# Protein content of horse right atrium (1 to 251 of 4773)

Right atrial free-wall biopsies from horses were homogenized, digested and fractionated, then analysed by label-free mass spectrometry. The right atrium collects venous blood returning to the heart and houses the sinoatrial node, the heart's natural pacemaker.

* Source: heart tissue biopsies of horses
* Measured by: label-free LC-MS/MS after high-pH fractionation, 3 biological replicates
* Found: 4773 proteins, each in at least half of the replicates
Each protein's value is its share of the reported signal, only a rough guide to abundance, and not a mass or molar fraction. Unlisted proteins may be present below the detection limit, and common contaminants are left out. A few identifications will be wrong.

| gene | protein name | abundance (%) |
| --- | --- | --- |
| ALB | Equus caballus albumin (ALB), mRNA. | 1.2 |
| MYBPC3 | myosin binding protein C, cardiac | 1.1 |
| ACO2 | aconitase 2, mitochondrial | 0.91 |
| ATP5B | Equus caballus ATP synthase, H+ transporting, mitochondrial F1 complex, beta polypeptide (ATP5B), mRNA. | 0.85 |
| CKM | creatine kinase, muscle | 0.84 |
| HBB | Equus caballus hemoglobin, beta (HBB), mRNA. | 0.82 |
| TTN | titin | 0.78 |
| ANXA6 | annexin A6 | 0.74 |
| ENSECAG00000014229 | AHNAK nucleoprotein | 0.74 |
| MB | Equus caballus myoglobin (MB), mRNA. | 0.69 |
| MYH7 | Equus caballus myosin, heavy chain 7, cardiac muscle, beta (MYH7), mRNA. | 0.68 |
| ATP5A1 | ATP synthase, H+ transporting, mitochondrial F1 complex, alpha subunit 1, cardiac muscle | 0.65 |
| FLNC | filamin C, gamma | 0.64 |
| MYOM2 | myomesin 2 | 0.64 |
| OGDH | oxoglutarate (alpha-ketoglutarate) dehydrogenase (lipoamide) | 0.62 |
| PYGB | phosphorylase, glycogen | 0.59 |
| ATP2A2 | Equus caballus ATPase, Ca++ transporting, cardiac muscle, slow twitch 2 (ATP2A2), mRNA. | 0.59 |
| NNT | nicotinamide nucleotide transhydrogenase | 0.57 |
| ALDOA | aldolase A, fructose-bisphosphate | 0.57 |
| TF | transferrin | 0.57 |
| GOT2 | glutamic-oxaloacetic transaminase 2, mitochondrial | 0.53 |
| PKM | Equus caballus pyruvate kinase, muscle (PKM), transcript variant 2, mRNA. | 0.51 |
| GOT1 | Aspartate aminotransferase | 0.51 |
| HSPD1 | heat shock 60kDa protein 1 (chaperonin) | 0.51 |
| PGK1 | phosphoglycerate kinase 1 | 0.51 |
| PRDX6 | peroxiredoxin 6 | 0.5 |
| MDH2 | malate dehydrogenase 2, NAD (mitochondrial) | 0.49 |
| A2M | alpha-2-macroglobulin | 0.49 |
| GAPDH | Equus caballus glyceraldehyde-3-phosphate dehydrogenase (GAPDH), mRNA. | 0.48 |
| PFKM | phosphofructokinase, muscle | 0.46 |
| PYGM | Equus caballus phosphorylase, glycogen, muscle (PYGM), mRNA. | 0.46 |
| DES | desmin | 0.45 |
| CRYAB | crystallin, alpha B | 0.44 |
| CS | Equus caballus citrate synthase (CS), mRNA. | 0.44 |
| NDUFS1 | NADH dehydrogenase (ubiquinone) Fe-S protein 1, 75kDa (NADH-coenzyme Q reductase) | 0.43 |
| GPI | glucose-6-phosphate isomerase | 0.43 |
| DLD | Dihydrolipoyl dehydrogenase | 0.42 |
| ENO3 | Equus caballus enolase 3 (beta, muscle) (ENO3), mRNA. | 0.42 |
| IDH2 | isocitrate dehydrogenase 2 (NADP+), mitochondrial | 0.42 |
| UQCRC2 | ubiquinol-cytochrome c reductase core protein II | 0.42 |
| APOA1 | apolipoprotein A-I | 0.41 |
| SPTAN1 | spectrin, alpha, non-erythrocytic 1 | 0.41 |
| TUBB | tubulin, beta class I | 0.41 |
| ACADVL | acyl-CoA dehydrogenase, very long chain | 0.4 |
| ENSECAG00000014414 | Uncharacterized protein | 0.4 |
| PDHA1 | pyruvate dehydrogenase (lipoamide) alpha 1 | 0.39 |
| LDHB | Equus caballus lactate dehydrogenase B (LDHB), mRNA. | 0.38 |
| HADHA | hydroxyacyl-CoA dehydrogenase/3-ketoacyl-CoA thiolase/enoyl-CoA hydratase (trifunctional protein), alpha subunit | 0.38 |
| AIFM1 | apoptosis-inducing factor, mitochondrion-associated, 1 | 0.38 |
| HSPB1 | heat shock 27kDa protein 1 | 0.37 |
| SDHA | succinate dehydrogenase complex, subunit A, flavoprotein (Fp) | 0.37 |
| CKMT2 | creatine kinase, mitochondrial 2 (sarcomeric) | 0.36 |
| VCL | vinculin | 0.36 |
| UQCRC1 | ubiquinol-cytochrome c reductase core protein I | 0.35 |
| IMMT | inner membrane protein, mitochondrial | 0.35 |
| ACTC1 | actin, alpha, cardiac muscle 1 | 0.35 |
| DYNC1H1 | dynein, cytoplasmic 1, heavy chain 1 | 0.35 |
| ANXA2 | Equus caballus annexin A2 (ANXA2), mRNA. | 0.34 |
| FH | fumarate hydratase | 0.34 |
| SRL | sarcalumenin | 0.33 |
| HSPA8 | Equus caballus heat shock 70kDa protein 8 (HSPA8), mRNA. | 0.33 |
| HSP90AA1 | Equus caballus heat shock protein 90kDa alpha (cytosolic), class A member 1 (HSP90AA1), mRNA. | 0.33 |
| ENSECAG00000016601 | Uncharacterized protein | 0.31 |
| PGAM2 | phosphoglycerate mutase 2 (muscle) | 0.3 |
| TUBA4A | tubulin, alpha 4a | 0.3 |
| DPYSL2 | dihydropyrimidinase-like 2 | 0.29 |
| RYR2 | ryanodine receptor 2 (cardiac) | 0.29 |
| AGL | amylo-alpha-1, 6-glucosidase, 4-alpha-glucanotransferase | 0.29 |
| PDHB | pyruvate dehydrogenase (lipoamide) beta | 0.29 |
| MYH6 | Uncharacterized protein | 0.28 |
| MDH1 | malate dehydrogenase 1, NAD (soluble) | 0.28 |
| SPTBN1 | spectrin, beta, non-erythrocytic 1 | 0.28 |
| CYCS | cytochrome c, somatic | 0.28 |
| HADHB | hydroxyacyl-CoA dehydrogenase/3-ketoacyl-CoA thiolase/enoyl-CoA hydratase (trifunctional protein), beta subunit | 0.27 |
| SUCLG2 | succinate-CoA ligase, GDP-forming, beta subunit | 0.27 |
| ATP5O | Uncharacterized protein | 0.27 |
| MYOM1 | myomesin 1 | 0.26 |
| SUCLA2 | succinate-CoA ligase, ADP-forming, beta subunit | 0.26 |
| A1BG | alpha-1-B glycoprotein | 0.25 |
| HSPA1A | Equus caballus heat shock 70kDa protein 1A (HSPA1A), mRNA. | 0.25 |
| TPI1 | triosephosphate isomerase 1 | 0.25 |
| NDUFV1 | NADH dehydrogenase (ubiquinone) flavoprotein 1, 51kDa | 0.25 |
| HSD17B10 | hydroxysteroid (17-beta) dehydrogenase 10 | 0.24 |
| ACADM | acyl-CoA dehydrogenase, C-4 to C-12 straight chain | 0.24 |
| ALDH2 | Aldehyde dehydrogenase, mitochondrial | 0.24 |
| ALDH6A1 | aldehyde dehydrogenase 6 family, member A1 | 0.23 |
| VDAC1 | voltage-dependent anion channel 1 | 0.23 |
| ACAT1 | acetyl-CoA acetyltransferase 1 | 0.22 |
| PRDX2 | peroxiredoxin 2 | 0.22 |
| TUFM | Tu translation elongation factor, mitochondrial | 0.22 |
| LDB3 | LIM domain binding 3 | 0.22 |
| ENSECAG00000024343 | Uncharacterized protein | 0.22 |
| NDUFS3 | NADH dehydrogenase (ubiquinone) Fe-S protein 3, 30kDa (NADH-coenzyme Q reductase) | 0.22 |
| HK1 | hexokinase 1 | 0.22 |
| TLN1 | talin 1 | 0.21 |
| PGM1 | phosphoglucomutase 1 | 0.21 |
| IGHC1 | Uncharacterized protein | 0.21 |
| AKR1B1 | aldo-keto reductase family 1, member B1 (aldose reductase) | 0.21 |
| DLAT | dihydrolipoamide S-acetyltransferase | 0.21 |
| PARK7 | parkinson protein 7 | 0.21 |
| ATP5F1 | ATP synthase, H+ transporting, mitochondrial Fo complex, subunit B1 | 0.21 |
| ACAA2 | acetyl-CoA acyltransferase 2 | 0.2 |
| MYL7 | myosin, light chain 7, regulatory | 0.2 |
| DLST | dihydrolipoamide S-succinyltransferase (E2 component of 2-oxo-glutarate complex) | 0.2 |
| ENSECAG00000009556 | Uncharacterized protein | 0.2 |
| SDHB | succinate dehydrogenase | 0.2 |
| CAVIN1 | polymerase I and transcript release factor | 0.2 |
| HSPA5 | heat shock 70kDa protein 5 (glucose-regulated protein, 78kDa) | 0.2 |
| ENSECAG00000021580 | Uncharacterized protein | 0.2 |
| FLNA | filamin A, alpha | 0.2 |
| NES | nestin | 0.2 |
| HADH | hydroxyacyl-CoA dehydrogenase | 0.2 |
| ATP1A1 | ATPase, Na+/K+ transporting, alpha 1 polypeptide | 0.19 |
| SLC25A4 | solute carrier family 25 (mitochondrial carrier | 0.19 |
| ECHS1 | Uncharacterized protein | 0.19 |
| C3 | Uncharacterized protein | 0.19 |
| ALDH1A1 | aldehyde dehydrogenase 1 family, member A1 | 0.19 |
| LDHA | Equus caballus lactate dehydrogenase A (LDHA), mRNA. | 0.19 |
| HSPA9 | Equus caballus heat shock 70kDa protein 9 (mortalin) (HSPA9), mRNA. | 0.19 |
| UGP2 | UDP-glucose pyrophosphorylase 2 | 0.19 |
| VIM | Equus caballus vimentin (VIM), mRNA. | 0.19 |
| ACSL1 | acyl-CoA synthetase long-chain family member 1 | 0.19 |
| CASQ2 | calsequestrin 2 (cardiac muscle) | 0.18 |
| NDUFS2 | NADH dehydrogenase (ubiquinone) Fe-S protein 2, 49kDa (NADH-coenzyme Q reductase) | 0.18 |
| ATP5C1 | ATP synthase, H+ transporting, mitochondrial F1 complex, gamma polypeptide 1 | 0.18 |
| ENSECAG00000007258 | Uncharacterized protein | 0.18 |
| SERPINC1 | serpin peptidase inhibitor, clade C (antithrombin), member 1 | 0.18 |
| EEF2 | eukaryotic translation elongation factor 2 | 0.18 |
| IDH3B | isocitrate dehydrogenase 3 (NAD+) beta | 0.18 |
| ALDOC | aldolase C, fructose-bisphosphate | 0.17 |
| RTN4 | reticulon 4 | 0.17 |
| ETFA | electron-transfer-flavoprotein, alpha polypeptide | 0.17 |
| CRAT | carnitine O-acetyltransferase | 0.17 |
| SLC25A12 | solute carrier family 25 (aspartate/glutamate carrier), member 12 | 0.17 |
| ENO1 | Equus caballus enolase 1, (alpha) (ENO1), mRNA. | 0.17 |
| CDH13 | Equus caballus cadherin 13, H-cadherin (heart) (CDH13), mRNA. | 0.17 |
| YWHAZ | tyrosine 3-monooxygenase/tryptophan 5-monooxygenase activation protein, zeta | 0.17 |
| ENSECAG00000023715 | Uncharacterized protein | 0.17 |
| HSP90B1 | Equus caballus glucose-regulated protein (GRP94), mRNA. | 0.17 |
| COX4I1 | cytochrome c oxidase subunit IV isoform 1 | 0.17 |
| NIPSNAP2 | glioblastoma amplified sequence | 0.17 |
| VCP | valosin containing protein | 0.16 |
| NDUFB10 | NADH dehydrogenase (ubiquinone) 1 beta subcomplex, 10, 22kDa | 0.16 |
| VDAC2 | voltage-dependent anion channel 2 | 0.16 |
| LMNA | lamin A/C | 0.16 |
| SELENBP1 | selenium binding protein 1 | 0.16 |
| CRYZ | crystallin, zeta (quinone reductase) | 0.16 |
| UQCRFS1 | ubiquinol-cytochrome c reductase, Rieske iron-sulfur polypeptide 1 | 0.16 |
| VDAC3 | Uncharacterized protein | 0.16 |
| IDH3A | isocitrate dehydrogenase 3 (NAD+) alpha | 0.16 |
| FGA | fibrinogen alpha chain | 0.16 |
| SLC25A3 | solute carrier family 25 (mitochondrial carrier | 0.16 |
| COX5A | cytochrome c oxidase subunit Va | 0.15 |
| YWHAE | tyrosine 3-monooxygenase/tryptophan 5-monooxygenase activation protein, epsilon | 0.15 |
| PEBP1 | phosphatidylethanolamine binding protein 1 | 0.15 |
| NDUFA6 | NADH dehydrogenase (ubiquinone) 1 alpha subcomplex, 6, 14kDa | 0.15 |
| CP | Uncharacterized protein | 0.15 |
| ATP5H | ATP synthase, H+ transporting, mitochondrial Fo complex, subunit d | 0.15 |
| MSN | moesin | 0.15 |
| DCN | Decorin | 0.15 |
| ETFB | electron-transfer-flavoprotein, beta polypeptide | 0.15 |
| GSTP1 | glutathione S-transferase pi 1 | 0.15 |
| GDI1 | GDP dissociation inhibitor 1 | 0.15 |
| ANXA5 | annexin A5 | 0.15 |
| CAVIN2 | serum deprivation response | 0.14 |
| NDUFA10 | NADH dehydrogenase (ubiquinone) 1 alpha subcomplex, 10, 42kDa | 0.14 |
| EEF1A2 | eukaryotic translation elongation factor 1 alpha 2 | 0.14 |
| PRDX3 | peroxiredoxin 3 | 0.14 |
| LUM | Equus caballus lumican (LUM), mRNA. | 0.14 |
| UBA1 | ubiquitin-like modifier activating enzyme 1 | 0.14 |
| COQ9 | coenzyme Q9 | 0.14 |
| MYL4 | myosin, light chain 4, alkali | 0.14 |
| PDHX | pyruvate dehydrogenase complex, component X | 0.14 |
| ENSECAG00000022042 | Purine nucleoside phosphorylase | 0.14 |
| FGG | fibrinogen gamma chain | 0.13 |
| PHB2 | prohibitin 2 | 0.13 |
| CALM2 | calmodulin 2 (phosphorylase kinase, delta) | 0.13 |
| NDUFV2 | NADH dehydrogenase (ubiquinone) flavoprotein 2, 24kDa | 0.13 |
| NME2 | NME1-NME2 readthrough | 0.13 |
| NDUFB4 | NADH dehydrogenase (ubiquinone) 1 beta subcomplex, 4, 15kDa | 0.13 |
| HIBCH | 3-hydroxyisobutyryl-CoA hydrolase | 0.13 |
| ENSECAG00000008678 | Uncharacterized protein | 0.13 |
| SUCLG1 | succinate-CoA ligase, alpha subunit | 0.13 |
| DMD | Uncharacterized protein | 0.13 |
| HSPE1 | heat shock 10kDa protein 1 | 0.13 |
| SIRT5 | sirtuin 5 | 0.13 |
| NEBL | nebulette | 0.13 |
| SPI2 | Equus caballus alpha-1-antitrypsin (SPI2), mRNA. | 0.13 |
| CSRP3 | cysteine and glycine-rich protein 3 (cardiac LIM protein) | 0.13 |
| SOD2 | Equus caballus superoxide dismutase 2, mitochondrial (SOD2), mRNA. | 0.13 |
| COL6A3 | collagen, type VI, alpha 3 | 0.13 |
| DECR1 | 2,4-dienoyl CoA reductase 1, mitochondrial | 0.13 |
| CPT2 | carnitine palmitoyltransferase 2 | 0.13 |
| PDIA3 | protein disulfide isomerase family A, member 3 | 0.13 |
| AHSG | alpha-2-HS-glycoprotein | 0.13 |
| COX6B1 | cytochrome c oxidase subunit VIb polypeptide 1 (ubiquitous) | 0.12 |
| ENSECAG00000007371 | Uncharacterized protein | 0.12 |
| LGALS1 | lectin, galactoside-binding, soluble, 1 | 0.12 |
| CAT | catalase | 0.12 |
| CANX | calnexin | 0.12 |
| IVD | isovaleryl-CoA dehydrogenase | 0.12 |
| CYC1 | cytochrome c-1 | 0.12 |
| MAP4 | microtubule-associated protein 4 | 0.12 |
| ENSECAG00000012754 | Uncharacterized protein | 0.12 |
| GSTA1 | Uncharacterized protein | 0.12 |
| TAGLN | Equus caballus transgelin (TAGLN), mRNA. | 0.12 |
| PGFS | Equus caballus prostaglandin F synthase (PGFS), mRNA. | 0.12 |
| CAST | calpastatin | 0.12 |
| SLC25A11 | solute carrier family 25 (mitochondrial carrier | 0.12 |
| NPEPPS | aminopeptidase puromycin sensitive | 0.12 |
| ALDH3A2 | aldehyde dehydrogenase 3 family, member A2 | 0.11 |
| IDH3G | isocitrate dehydrogenase 3 (NAD+) gamma | 0.11 |
| UQCRB | ubiquinol-cytochrome c reductase binding protein | 0.11 |
| DPYSL3 | dihydropyrimidinase-like 3 | 0.11 |
| OPA1 | optic atrophy 1 (autosomal dominant) | 0.11 |
| FABP3 | fatty acid binding protein 3, muscle and heart (mammary-derived growth inhibitor) | 0.11 |
| ACADS | Uncharacterized protein | 0.11 |
| COQ8A | aarF domain containing kinase 3 | 0.11 |
| FGB | fibrinogen beta chain | 0.11 |
| NDUFA8 | NADH dehydrogenase (ubiquinone) 1 alpha subcomplex, 8, 19kDa | 0.11 |
| MT-CO2 | Cytochrome c oxidase subunit 2 | 0.11 |
| ANXA1 | Annexin A1 | 0.11 |
| ENSECAG00000014853 | Uncharacterized protein | 0.11 |
| NDUFA13 | Uncharacterized protein | 0.11 |
| CLTC | Uncharacterized protein | 0.11 |
| COX5B | cytochrome c oxidase subunit Vb | 0.11 |
| ETFDH | electron-transferring-flavoprotein dehydrogenase | 0.1 |
| WARS | tryptophanyl-tRNA synthetase | 0.1 |
| ATPIF1 | ATPase inhibitory factor 1 | 0.1 |
| HSPG2 | heparan sulfate proteoglycan 2 | 0.1 |
| CAV1 | Equus caballus caveolin 1, caveolae protein, 22kDa (CAV1), mRNA. | 0.1 |
| BLVRB | biliverdin reductase B (flavin reductase (NADPH)) | 0.1 |
| PRELP | proline/arginine-rich end leucine-rich repeat protein | 0.1 |
| HRG | histidine-rich glycoprotein | 0.1 |
| LAP3 | leucine aminopeptidase 3 | 0.1 |
| HINT1 | histidine triad nucleotide binding protein 1 | 0.1 |
| TUBA1A | tubulin, alpha 1a | 0.1 |
| ALDH7A1 | aldehyde dehydrogenase 7 family, member A1 | 0.1 |
| LDHD | lactate dehydrogenase D | 0.1 |
| AK2 | adenylate kinase 2 | 0.1 |
| HBZ1 | Hemoglobin subunit zeta | 0.098 |
| SLC25A20 | protein kinase, cAMP-dependent, regulatory, type II, alpha | 0.098 |
| SLMAP | sarcolemma associated protein | 0.098 |
| PDLIM5 | PDZ and LIM domain 5 | 0.097 |
| HNRNPA2B1 | heterogeneous nuclear ribonucleoprotein A2/B1 | 0.097 |
| ENSECAG00000009474 | Uncharacterized protein | 0.096 |
| CCT8 | chaperonin containing TCP1, subunit 8 (theta) | 0.095 |
| ECH1 | enoyl CoA hydratase 1, peroxisomal | 0.095 |
| CAMK2D | calcium/calmodulin-dependent protein kinase II delta | 0.095 |
| HIBADH | 3-hydroxyisobutyrate dehydrogenase | 0.094 |
| PRDX5 | peroxiredoxin 5 | 0.094 |

Albumin is the highest-ranked protein here, and haemoglobin, transferrin, alpha-2-macroglobulin and apolipoprotein A-I are also prominent, so blood contributes noticeably to this thin-walled tissue. The remainder is dominated by sarcomeric, glycolytic and mitochondrial proteins of cardiac muscle.